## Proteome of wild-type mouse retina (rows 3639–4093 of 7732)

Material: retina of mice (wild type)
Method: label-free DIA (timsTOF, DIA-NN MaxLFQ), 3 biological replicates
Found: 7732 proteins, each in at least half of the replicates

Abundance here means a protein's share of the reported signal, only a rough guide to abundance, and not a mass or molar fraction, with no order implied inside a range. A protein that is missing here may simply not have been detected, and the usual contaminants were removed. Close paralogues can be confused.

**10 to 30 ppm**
Cholesterol transporter ABCA5 (Abca5); ABC-type organic anion transporter ABCA8B (Abca8b); BRISC complex subunit Abraxas 2 (Abraxas2); Acyl-CoA dehydrogenase family member 10 (Acad10); Disintegrin and metalloproteinase domain-containing protein 22 (Adam22); Adenylate cyclase type 8 (Adcy8); Adhesion G protein-coupled receptor L3 (Adgrl3); Adipose-secreted signaling protein (Adissp); Protein argonaute-3 (Ago3).
1-acyl-sn-glycerol-3-phosphate acyltransferase epsilon (Agpat5); Jouberin (Ahi1); Allograft inflammatory factor 1-like (Aif1l); A-kinase anchor protein 1, mitochondrial (Akap1); Aldose reductase-related protein 2 (Akr1b8); AKT-interacting protein (Aktip); Aldehyde dehydrogenase, cytosolic 1 (Aldh1a7); Ankyrin-1 (Ank1); Mineralization regulator ANKH (Ankh).
Ankyrin repeat domain-containing protein 27 (Ankrd27); AP-1 complex subunit sigma-1A (Ap1s1); ADP-ribosylation factor-like protein 15 (Arl15); Armadillo repeat-containing protein 6 (Armc6); Armadillo repeat-containing protein 8 (Armc8); Histone chaperone ASF1A (Asf1a); Set1/Ash2 histone methyltransferase complex subunit ASH2 (Ash2l); Asparagine synthetase [glutamine-hydrolyzing] (Asns); Putative Polycomb group protein ASXL2 (Asxl2).
Activating transcription factor 7-interacting protein 1 (Atf7ip); Sarcoplasmic/endoplasmic reticulum calcium ATPase 1 (Atp2a1); Calcium-transporting ATPase type 2C member 1 (Atp2c1); Phospholipid-transporting ATPase IB (Atp8a2); Late secretory pathway protein AVL9 homolog (Avl9); Beta-2-microglobulin (B2m); Galactosylgalactosylxylosylprotein 3-beta-glucuronosyltransferase 3 (B3gat3); BRISC and BRCA1-A complex member 1 (Babam1); BRISC and BRCA1-A complex member 2 (Babam2).
Bcl2-associated agonist of cell death (Bad); BRD4-interacting chromatin-remodeling complex-associated protein-like (Bicral); Bridge-like lipid transfer protein family member 1 (Bltp1); BCL2/adenovirus E1B 19 kDa protein-interacting protein 3-like (Bnip3l); Biorientation of chromosomes in cell division protein 1-like 1 (Bod1l); BolA-like protein 3 (Bola3); Lys-63-specific deubiquitinase BRCC36 (Brcc3); Bromodomain-containing protein 7 (Brd7); Transcription factor BTF3 (Btf3).
18S rRNA (guanine-N(7))-methyltransferase (Bud23); Complement C1q-like protein 2 (C1ql2); Complement C3 (C3); Calcium-binding protein 1 (Cabp1); Voltage-dependent calcium channel gamma-2 subunit (Cacng2); Voltage-dependent calcium channel gamma-3 subunit (Cacng3); Coiled-coil domain-containing protein 186 (Ccdc186); Coiled-coil domain-containing protein 85C (Ccdc85c); Coiled-coil domain-containing protein 91 (Ccdc91).
Cyclin-Y (Ccny); Cell division cycle protein 23 homolog (Cdc23); Cadherin-11 (Cdh11); Cadherin-4 (Cdh4); Centrosomal protein 43 (Cep43); Cilia- and flagella-associated protein 298 (Cfap298); Small ribosomal subunit protein mS37 (Chchd1); Chitinase domain-containing protein 1 (Chid1); Charged multivesicular body protein 7 (Chmp7).
Probable cytosolic iron-sulfur protein assembly protein CIAO1 (Ciao1); H(+)/Cl(-) exchange transporter 4 (Clcn4); Claudin domain-containing protein 1 (Cldnd1); Collectrin (Cltrn); Cx9C motif-containing protein 4 (Cmc4); UMP-CMP kinase 2, mitochondrial (Cmpk2); Metal transporter CNNM4 (Cnnm4); CCR4-NOT transcription complex subunit 2 (Cnot2); Conserved oligomeric Golgi complex subunit 7 (Cog7).
COMM domain-containing protein 1 (Commd1); COMM domain-containing protein 3 (Commd3); COMM domain-containing protein 5 (Commd5); COMM domain-containing protein 9 (Commd9); Cytochrome c oxidase subunit 6A1, mitochondrial (Cox6a1); Protein crumbs homolog 2 (Crb2); Cysteine-rich protein 1 (Crip1); Crooked neck-like protein 1 (Crnkl1); D-ribitol-5-phosphate cytidylyltransferase (Crppa).
CREB-regulated transcription coactivator 2 (Crtc2); Cold shock domain-containing protein C2 (Csdc2); Casein kinase I isoform alpha (Csnk1a1); Cysteine and glycine-rich protein 3 (Csrp3); Cleavage stimulation factor subunit 1 (Cstf1); CTP synthase 1 (Ctps1); Dipeptidyl peptidase 1 (Ctsc); Cortactin-binding protein 2 (Cttnbp2); Cullin-1 (Cul1).
Pre-mRNA-splicing factor CWC22 homolog (Cwc22); Pre-mRNA-splicing factor CWC25 homolog (Cwc25); CWF19-like protein 1 (Cwf19l1); Uncharacterized protein C6orf47 homolog (D17h6s53e); Death domain-associated protein 6 (Daxx); DDB1- and CUL4-associated factor 11 (Dcaf11); DCN1-like protein 2 (Dcun1d2); ATP-dependent RNA helicase DDX18 (Ddx18); Probable ATP-dependent RNA helicase DDX56 (Ddx56).
Derlin-1 (Derl1); Diacylglycerol kinase iota (Dgki); Dihydroorotate dehydrogenase (quinone), mitochondrial (Dhodh); Deoxyhypusine synthase (Dhps); Protein diaphanous homolog 1 (Diaph1); DnaJ homolog subfamily C member 12 (Dnajc12); Dynein axonemal light chain 1 (Dnal1); DNA (cytosine-5)-methyltransferase 1 (Dnmt1); Zinc finger protein ubi-d4 (Dpf2).
Protein C-mannosyl-transferase DPY19L1 (Dpy19l1); Desmoplakin (Dsp); D-aminoacyl-tRNA deacylase 2 (Dtd2); Proteasome adapter and scaffold protein ECM29 (Ecpas); Polycomb protein EED (Eed); EEF1A lysine methyltransferase 2 (Eef1akmt2); Selenocysteine-specific elongation factor (Eefsec); Ephrin-B2 (Efnb2); Engulfment and cell motility protein 2 (Elmo2).
Elongator complex protein 2 (Elp2); Endoplasmic reticulum membrane protein complex subunit 7 (Emc7); Echinoderm microtubule-associated protein-like 4 (Eml4); Band 4.1-like protein 5 (Epb41l5); Ephrin type-A receptor 4 (Epha4); Ephrin type-A receptor 5 (Epha5); Epoxide hydrolase 1 (Ephx1); Epidermal growth factor receptor substrate 15 (Eps15); ERC protein 2 (Erc2).
Endoplasmic reticulum-Golgi intermediate compartment protein 2 (Ergic2); ERI1 exoribonuclease 3 (Eri3); Endoplasmic reticulum lectin 1 (Erlec1); Extended synaptotagmin-1 (Esyt1); Exocyst complex component 3 (Exoc3); Exocyst complex component 8 (Exoc8); Exosome complex component CSL4 (Exosc1); Fatty acid-binding protein 12 (Fabp12); Protein FAM168A (Fam168a).
Protein FAM210A (Fam210a); Protein FAM210B, mitochondrial (Fam210b); Adrenodoxin, mitochondrial (Fdx1); NADPH:adrenodoxin oxidoreductase, mitochondrial (Fdxr); Fibrinogen beta chain (Fgb); Flotillin-2 (Flot2); Formin-binding protein 4 (Fnbp4); Forkhead box protein J2 (Foxj2); FERM domain-containing protein 5 (Frmd5).
GA-binding protein subunit beta-1 (Gabpb1); Gamma-aminobutyric acid receptor subunit alpha-1 (Gabra1); Gamma-aminobutyric acid receptor subunit gamma-2 (Gabrg2); Neutral alpha-glucosidase C (Ganc); Trifunctional purine biosynthetic protein adenosine-3 (Gart); Lysosomal acid glucosylceramidase (Gba1); Non-lysosomal glucosylceramidase (Gba2); Golgi-specific brefeldin A-resistance guanine nucleotide exchange factor 1 (Gbf1); Ribosome-releasing factor 2, mitochondrial (Gfm2).
GRB10-interacting GYF protein 2 (Gigyf2); Glycine receptor subunit alpha-2 (Glra2); Glycine receptor subunit beta (Glrb); Glucocorticoid modulatory element-binding protein 1 (Gmeb1); Mannose-1-phosphate guanylyltransferase catalytic subunit beta (Gmppb); Guanine nucleotide-binding protein-like 3-like protein (Gnl3l); Protein GOLM2 (Golm2); GON-4-like protein (Gon4l); Golgi reassembly-stacking protein 1 (Gorasp1).
G patch domain-containing protein 8 (Gpatch8); Metabotropic glycine receptor (Gpr158); G protein-regulated inducer of neurite outgrowth 3 (Gprin3); Protein Aster-B (Gramd1b); Beta-adrenergic receptor kinase 1 (Grk2); General transcription factor 3C polypeptide 2 (Gtf3c2); GTP-binding protein 4 (Gtpbp4); 5'-deoxynucleotidase HDDC2 (Hddc2); Methyltransferase HEMK2 (Hemk2).
Huntingtin-interacting protein 1-related protein (Hip1r); Porphobilinogen deaminase (Hmbs); Heat shock 70 kDa protein 13 (Hspa13); Huntingtin (Htt); Interferon-induced protein with tetratricopeptide repeats 3 (Ifit3); Intraflagellar transport protein 25 homolog (Ift25); Intraflagellar transport protein 57 homolog (Ift57); Intraflagellar transport protein 74 homolog (Ift74); Immunoglobulin kappa constant (Igkc).
Immunoglobulin superfamily member 3 (Igsf3); Type II inositol 3,4-bisphosphate 4-phosphatase (Inpp4b); Integrator complex subunit 3 (Ints3); Importin-13 (Ipo13); Interferon regulatory factor 2-binding protein 1 (Irf2bp1); Interferon regulatory factor 2-binding protein 2 (Irf2bp2); Interferon regulatory factor 3 (Irf3); Integrin beta-8 (Itgb8); Integral membrane protein 2C (Itm2c).
Intersectin-2 (Itsn2); Junctional adhesion molecule C (Jam3); Junctophilin-3 (Jph3); KN motif and ankyrin repeat domain-containing protein 3 (Kank3); Voltage-gated potassium channel subunit beta-2 (Kcnab2); ATP-sensitive inward rectifier potassium channel 14 (Kcnj14); Dyslexia-associated protein KIAA0319-like protein (Kiaa0319l); KIF-binding protein (Kifbp); Histone-lysine N-methyltransferase 2D (Kmt2d).
Histone-lysine N-methyltransferase KMT5C (Kmt5c); Importin subunit alpha-5 (Kpna1); Laminin subunit beta-1 (Lamb1); Probable leucine--tRNA ligase, mitochondrial (Lars2); Plastin-2 (Lcp1); Leukocyte receptor cluster member 1 homolog (Leng1); LHFPL tetraspan subfamily member 2 protein (Lhfpl2); LLGL scribble cell polarity complex component 2 (Llgl2); Lysophospholipid acyltransferase 5 (Lpcat3).
Leucine-rich repeat and fibronectin type-III domain-containing protein 2 (Lrfn2); Leucine-rich repeat and fibronectin type-III domain-containing protein 4 (Lrfn4); LysM and putative peptidoglycan-binding domain-containing protein 2 (Lysmd2); ADP-ribose glycohydrolase MACROD1 (Macrod1); Mitotic spindle assembly checkpoint protein MAD2A (Mad2l1); Protein MAL2 (Mal2); C-Jun-amino-terminal kinase-interacting protein 1 (Mapk8ip1); Mitogen-activated protein kinase 9 (Mapk9); Membrane-bound glycerophospholipid O-acyltransferase 2 (Mboat2).
Malonyl-CoA-acyl carrier protein transacylase, mitochondrial (Mcat); Methylcrotonoyl-CoA carboxylase subunit alpha, mitochondrial (Mccc1); Methylcrotonoyl-CoA carboxylase beta chain, mitochondrial (Mccc2); Multiple coagulation factor deficiency protein 2 homolog (Mcfd2); Mediator of RNA polymerase II transcription subunit 30 (Med30); Mesoderm-specific transcript protein (Mest); Methionine aminopeptidase 1 (Metap1); Methyltransferase-like 26 (Mettl26); Calcium uptake protein 1, mitochondrial (Micu1).
Ubiquitin carboxyl-terminal hydrolase MINDY-1 (Mindy1); Target of rapamycin complex subunit LST8 (Mlst8); MOB kinase activator 2 (Mob2); Multiple PDZ domain protein (Mpdz); 55 kDa erythrocyte membrane protein (Mpp1); MAGUK p55 subfamily member 3 (Mpp3); Large ribosomal subunit protein mL45 (Mrpl45); Large ribosomal subunit protein mL46 (Mrpl46); Large ribosomal subunit protein mL50 (Mrpl50).
Small ribosomal subunit protein uS2m (Mrps2); Large ribosomal subunit protein mL65 (Mrps30); Small ribosomal subunit protein mS33 (Mrps33); Small ribosomal subunit protein mS34 (Mrps34); DNA mismatch repair protein Msh2 (Msh2); Metastasis-associated protein MTA1 (Mta1); Myosin-1 (Myh1); Myosin-11 (Myh11); Myosin regulatory light polypeptide 9 (Myl9).
N-alpha-acetyltransferase 10 (Naa10); N-alpha-acetyltransferase 15, NatA auxiliary subunit (Naa15); N-alpha-acetyltransferase 35, NatC auxiliary subunit (Naa35); Bifunctional heparan sulfate N-deacetylase/N-sulfotransferase 1 (Ndst1); N-terminal EF-hand calcium-binding protein 1 (Necab1); Serine/threonine-protein kinase Nek7 (Nek7); Nuclear factor 1 C-type (Nfic); Protein Niban 1 (Niban1); Protein Niban 2 (Niban2).
Nischarin (Nisch); NF-kappa-B inhibitor-interacting Ras-like protein 1 (Nkiras1); Notchless protein homolog 1 (Nle1); H/ACA ribonucleoprotein complex subunit 3 (Nop10); Ribosome biogenesis protein NOP53 (Nop53); Nitric oxide synthase-interacting protein (Nosip); Neuronal pentraxin-1 (Nptx1); Nuclear receptor-binding factor 2 (Nrbf2); Sterol-4-alpha-carboxylate 3-dehydrogenase, decarboxylating (Nsdhl).
Tudor-interacting repair regulator protein (Nudt16l1); Oxysterol-binding protein-related protein 2 (Osbpl2); Protein OSCP1 (Oscp1); OTU domain-containing protein 5 (Otud5); Phosphofurin acidic cluster sorting protein 2 (Pacs2); Phosphoprotein associated with glycosphingolipid-enriched microdomains 1 (Pag1); PAX3- and PAX7-binding protein 1 (Paxbp1); PCI domain-containing protein 2 (Pcid2); Phosducin-like protein 3 (Pdcl3).
[Pyruvate dehydrogenase (acetyl-transferring)] kinase isozyme 1, mitochondrial (Pdk1); [Pyruvate dehydrogenase (acetyl-transferring)] kinase isozyme 2, mitochondrial (Pdk2); Sister chromatid cohesion protein PDS5 homolog A (Pds5a); PDZ domain-containing protein 11 (Pdzd11); CDP-diacylglycerol--glycerol-3-phosphate 3-phosphatidyltransferase, mitochondrial (Pgs1); Lysine-specific demethylase PHF2 (Phf2); PHD and RING finger domain-containing protein 1 (Phrf1); E3 SUMO-protein ligase PIAS1 (Pias1); GPI-anchor transamidase component PIGS (Pigs).
PIH1 domain-containing protein 1 (Pih1d1); Phosphoinositide 3-kinase regulatory subunit 4 (Pik3r4); Pirin (Pir); Phospholipase A and acyltransferase 3 (Plaat3); Putative phospholipase B-like 2 (Plbd2); 1-phosphatidylinositol 4,5-bisphosphate phosphodiesterase beta-1 (Plcb1); Inactive phospholipase C-like protein 2 (Plcl2); Pleckstrin homology domain-containing family A member 7 (Plekha7); Phospholipid transfer protein (Pltp).
Mitochondrial-processing peptidase subunit alpha (Pmpca); Mitochondrial-processing peptidase subunit beta (Pmpcb); Arginine/serine-rich protein PNISR (Pnisr); Patatin-like phospholipase domain-containing protein 6 (Pnpla6); Polyribonucleotide nucleotidyltransferase 1, mitochondrial (Pnpt1); Podocalyxin (Podxl); Protein O-glucosyltransferase 1 (Poglut1); Polymerase delta-interacting protein 2 (Poldip2); DNA-directed RNA polymerase II subunit RPB4 (Polr2d).
Phosphopantothenoylcysteine decarboxylase (Ppcdc); Liprin-alpha-3 (Ppfia3); Inositol hexakisphosphate and diphosphoinositol-pentakisphosphate kinase 1 (Ppip5k1); Apoptosis-stimulating of p53 protein 1 (Ppp1r13b); Protein phosphatase 1 regulatory subunit 21 (Ppp1r21); Serine/threonine-protein phosphatase 2A 55 kDa regulatory subunit B delta isoform (Ppp2r2d); Serine/threonine-protein phosphatase 6 regulatory subunit 2 (Ppp6r2); 5'-AMP-activated protein kinase catalytic subunit alpha-1 (Prkaa1); Protein kinase C epsilon type (Prkce).
Pre-mRNA-processing factor 39 (Prpf39); Phosphoribosyl pyrophosphate synthase-associated protein 1 (Prpsap1); Presenilin-1 (Psen1); Proteasome subunit beta type-8 (Psmb8); Polypyrimidine tract-binding protein 3 (Ptbp3); Phosphatidylinositol 3,4,5-trisphosphate 3-phosphatase and dual-specificity protein phosphatase PTEN (Pten); Prostaglandin reductase-3 (Ptgr3); Tyrosine-protein phosphatase non-receptor type 2 (Ptpn2); Receptor-type tyrosine-protein phosphatase S (Ptprs).
Paxillin (Pxn); Glycogen phosphorylase, liver form (Pygl); Uncharacterized protein C1orf198 homolog (Q8C3W1); UPF0729 protein C18orf32 homolog (Q91WE4); Protein Njmu-R1 (Q9CYI0); Ras-related protein Rab-33B (Rab33b); Rab-3A-interacting protein (Rab3ip); Ankycorbin (Rai14); Rap guanine nucleotide exchange factor 4 (Rapgef4).
RNA-binding protein 15 (Rbm15); RNA-binding protein 33 (Rbm33); Protein RD3 (Rd3); Retinol dehydrogenase 10 (Rdh10); Replication factor C subunit 4 (Rfc4); Regulator of G-protein signaling 10 (Rgs10); Regulating synaptic membrane exocytosis protein 1 (Rims1); E3 ubiquitin-protein ligase RNF170 (Rnf170); E3 ubiquitin-protein ligase Rnf220 (Rnf220).
RNA-binding region-containing protein 3 (Rnpc3); Roundabout homolog 2 (Robo2); Regulation of nuclear pre-mRNA domain-containing protein 2 (Rprd2); Ribosome biogenesis regulatory protein homolog (Rrs1); Serine/Arginine-related protein 53 (Rsrc1); Ras suppressor protein 1 (Rsu1); RWD domain-containing protein 4 (Rwdd4); Protein S100-A1 (S100a1); Thialysine N-epsilon-acetyltransferase (Sat2).
SR-related and CTD-associated factor 4 (Scaf4); Sec1 family domain-containing protein 1 (Scfd1); Protein scribble homolog (Scrib); Splicing regulator SDE2 (Sde2); Protein sidekick-2 (Sdk2); Nucleoporin SEH1 (Seh1l); Selenoprotein S (Selenos); Sentrin-specific protease 7 (Senp7); O-phosphoseryl-tRNA(Sec) selenium transferase (Sepsecs).
Actin-histidine N-methyltransferase (Setd3); Secreted frizzled-related protein 1 (Sfrp1); Splicing factor, suppressor of white-apricot homolog (Sfswap); Leucine-rich repeat protein SHOC-2 (Shoc2); Protein Shroom2 (Shroom2); Shootin-1 (Shtn1); NAD-dependent protein deacylase sirtuin-5, mitochondrial (Sirt5); Homeobox protein SIX3 (Six3); Mitochondrial uncoupling protein 4 (Slc25a27).
Solute carrier family 25 member 35 (Slc25a35); Mitochondrial nicotinamide adenine dinucleotide transporter SLC25A51 (Slc25a51); Choline transporter-like protein 2 (Slc44a2); Electroneutral sodium bicarbonate exchanger 1 (Slc4a8); High affinity choline transporter 1 (Slc5a7); Sodium/hydrogen exchanger 7 (Slc9a7); Pre-mRNA-splicing factor SLU7 (Slu7); Sphingomyelin phosphodiesterase (Smpd1); SNARE-associated protein Snapin (Snapin).
Sorting nexin-17 (Snx17); Sorting nexin-30 (Snx30); Sorting nexin-4 (Snx4); Sorbin and SH3 domain-containing protein 1 (Sorbs1); VPS10 domain-containing receptor SorCS1 (Sorcs1); Transcription factor Sp2 (Sp2); Msx2-interacting protein (Spen); Spondin-1 (Spon1); SPRY domain-containing protein 7 (Spryd7).
SRC kinase signaling inhibitor 1 (Srcin1); Protein SSXT (Ss18); RNA polymerase II subunit A C-terminal domain phosphatase SSU72 (Ssu72); Serine/threonine-protein kinase 4 (Stk4); Stathmin-3 (Stmn3); Striatin (Strn); Steryl-sulfatase (Sts); Syntaxin-binding protein 3 (Stxbp3); Inactive C-alpha-formylglycine-generating enzyme 2 (Sumf2).
DNA repair protein SWI5 homolog (Swi5); Pre-mRNA-splicing factor SYF2 (Syf2); Synemin (Synm); Synaptotagmin-7 (Syt7); Transforming acidic coiled-coil-containing protein 2 (Tacc2); Transcription initiation factor TFIID subunit 12 (Taf12); Serine/threonine-protein kinase TAO1 (Taok1); Transmembrane anterior posterior transformation protein 1 (Tapt1); Threonine--tRNA ligase 2, cytoplasmic (Tars3).
TBC1 domain family member 17 (Tbc1d17); Transcription factor AP-2-beta (Tfap2b); Cytotoxic granule associated RNA binding protein TIA1 (Tia1); Mitochondrial import inner membrane translocase subunit Tim8 A (Timm8a1); Complex I assembly factor TIMMDC1, mitochondrial (Timmdc1); Transmembrane emp24 domain-containing protein 1 (Tmed1); Transmembrane emp24 domain-containing protein 5 (Tmed5); Transmembrane protein 106B (Tmem106b); Transmembrane protein 126A (Tmem126a).
Transmembrane protein 205 (Tmem205); Transmembrane protein 231 (Tmem231); Meckelin (Tmem67); Traf2 and NCK-interacting protein kinase (Tnik); Transportin-3 (Tnpo3); Tensin-1 (Tns1); Tensin-3 (Tns3); Tumor protein D53 (Tpd52l1); Trafficking protein particle complex subunit 13 (Trappc13).
Trafficking protein particle complex subunit 9 (Trappc9); E3 ubiquitin-protein ligase TRIP12 (Trip12); Tuberin (Tsc2); TSC22 domain family protein 4 (Tsc22d4); Testis-specific Y-encoded-like protein 4 (Tspyl4); Tetratricopeptide repeat protein 39C (Ttc39c); Tetratricopeptide repeat protein 7B (Ttc7b); Tumor suppressor candidate 2 (Tusc2); tRNA wybutosine-synthesizing protein 5 (Tyw5).
UDP-N-acetylhexosamine pyrophosphorylase-like protein 1 (Uap1l1); Ubiquitin-associated domain-containing protein 2 (Ubac2); NEDD8-conjugating enzyme UBE2F (Ube2f); Ubiquitin-conjugating enzyme E2 J1 (Ube2j1); Ubiquitin-conjugating enzyme E2 Q1 (Ube2q1); Ubiquitin-like protein 7 (Ubl7); Ubiquitin domain-containing protein 2 (Ubtd2); UBX domain-containing protein 6 (Ubxn6); E3 UFM1-protein ligase 1 (Ufl1).
Uridine 5'-monophosphate synthase (Umps); Vesicle transport protein USE1 (Use1); Ubiquitin carboxyl-terminal hydrolase 4 (Usp4); Vesicle-associated membrane protein 1 (Vamp1); Vasoactive intestinal polypeptide receptor 2 (Vipr2); Vacuolar protein sorting-associated protein 18 homolog (Vps18); Wings apart-like protein homolog (Wapl); Actin-binding protein WASF1 (Wasf1); WASH complex subunit 1 (Washc1).
WD repeat-containing protein 44 (Wdr44); Serine/threonine-protein kinase WNK1 (Wnk1); DNA repair protein XRCC1 (Xrcc1); Synaptobrevin homolog YKT6 (Ykt6); YTH domain-containing protein 1 (Ythdc1); YTH domain-containing family protein 3 (Ythdf3); Zinc finger CCHC domain-containing protein 17 (Zcchc17); Palmitoyltransferase ZDHHC5 (Zdhhc5); Zinc finger CCCH-type with G patch domain-containing protein (Zgpat).
Zinc finger MYM-type protein 3 (Zmym3); Zinc finger protein 148 (Znf148); Zinc finger protein 346 (Znf346); Zinc finger protein 385B (Znf385b); Zinc finger protein 706 (Znf706).